Blood plasma of haptoglobin-knockout versus C57BL/6 mice 12 days after Trypanosoma brucei brucei infection

Haptoglobin-knockout mice and C57BL/6 controls were infected with wild-type bloodstream-form T. b. brucei. Plasma was taken from the tail tip 12 days after infection and compared by label-free DIA mass spectrometry. Haptoglobin is an acute-phase protein that binds free haemoglobin, and trypanosomes can internalise the haptoglobin–haemoglobin complex, although in this study they still took up haemoglobin in mice lacking haptoglobin.

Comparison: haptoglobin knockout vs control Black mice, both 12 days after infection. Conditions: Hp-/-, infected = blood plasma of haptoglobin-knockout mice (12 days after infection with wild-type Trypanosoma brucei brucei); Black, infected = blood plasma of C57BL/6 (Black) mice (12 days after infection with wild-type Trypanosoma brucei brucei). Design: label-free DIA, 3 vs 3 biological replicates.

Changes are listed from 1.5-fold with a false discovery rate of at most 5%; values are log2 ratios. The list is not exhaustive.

Of 1014 proteins tested, none was higher and 1 lower in “Hp-/-, infected” than in “Black, infected”.

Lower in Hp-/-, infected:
Hp (Haptoglobin) [Q61646]: -12.5, 3/3 agree, q=0.0001.

Haptoglobin stands out as sharply lower in the knockouts. The gap is very large because haptoglobin is strongly induced by infection in control mice but is absent from the knockouts.